== TG 20:3_38:8 ==

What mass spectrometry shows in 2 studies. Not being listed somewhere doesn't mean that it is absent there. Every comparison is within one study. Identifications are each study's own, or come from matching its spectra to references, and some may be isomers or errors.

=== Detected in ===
• liver (Mus musculus) [1 study]
• liver tumor (Mus musculus) [1 study]

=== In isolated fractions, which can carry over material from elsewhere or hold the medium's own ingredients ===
• SH-SY5Y cells, endolysosomes (Homo sapiens) [1 study]

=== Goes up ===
• liver of adult male C57BL/6N mice; high fat diet vs control diet, both PBS injected: 6.6-fold (n=4)